## Urease subunit alpha (ureC) in Yersinia pestis

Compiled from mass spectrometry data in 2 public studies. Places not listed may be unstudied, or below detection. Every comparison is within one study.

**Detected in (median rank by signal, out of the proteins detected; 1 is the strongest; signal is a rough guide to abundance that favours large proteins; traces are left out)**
cultured cells: rank 17 of 1600 (1 study)
flea proventriculus (Yersinia pestis with Xenopsylla cheopis): rank 96 of 1300 (1 study)

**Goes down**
hdfR deletion vs wild type, grown at 21 °C [Yersinia pestis KIM10+ grown in LB broth at 21 °C to mid-exponential phase]: 1.7-fold (n=5)
hdfR deletion vs wild type, grown at 37 °C [Yersinia pestis KIM10+ grown in LB broth at 37 °C to mid-exponential phase]: 4.1-fold (n=5)